Candida albicans SPE3 – Spermidine synthase

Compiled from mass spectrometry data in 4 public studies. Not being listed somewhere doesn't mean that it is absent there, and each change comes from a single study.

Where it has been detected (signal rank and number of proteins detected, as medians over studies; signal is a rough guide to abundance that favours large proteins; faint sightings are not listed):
  cultured cells  #290 of 3600 (3 studies, 200 to 390)
  bone marrow-derived macrophages (Mus musculus with Candida albicans)  #1600 of 9300 (1 study)

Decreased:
  Candida albicans SC5314 cells; Lee medium vs YNB minimal medium: 2× (n=4)